**PA4326 – Lipoprotein in Pseudomonas aeruginosa [Q9HW75]**

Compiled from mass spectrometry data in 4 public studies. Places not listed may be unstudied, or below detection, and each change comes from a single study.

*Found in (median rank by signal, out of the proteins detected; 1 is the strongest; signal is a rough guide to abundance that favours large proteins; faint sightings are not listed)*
• cultured cells (Pseudomonas aeruginosa with Pseudomonas phage WCHPA-P1)  rank 1500 of 3400 (1 study)
• cultured cells  rank 1900 of 4000 (2 studies, 1400 to 2500)

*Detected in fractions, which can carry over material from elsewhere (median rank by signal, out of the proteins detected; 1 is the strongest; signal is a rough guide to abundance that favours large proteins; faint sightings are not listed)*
• cultured cells, membranes  rank 130 of 430 (1 study)